Title: Trypanosoma cruzi Tc00.1047053507093.320 – J domain-containing protein

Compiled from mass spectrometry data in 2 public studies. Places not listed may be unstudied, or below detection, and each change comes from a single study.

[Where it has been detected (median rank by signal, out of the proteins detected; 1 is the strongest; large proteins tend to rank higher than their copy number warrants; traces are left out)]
  amastigotes  #1200 of 4700 (1 study)
  trypomastigotes  #1400 of 3400 (1 study)
  cultured cells  #1100 of 1900 (1 study)
  epimastigotes  #2300 of 7500 (1 study)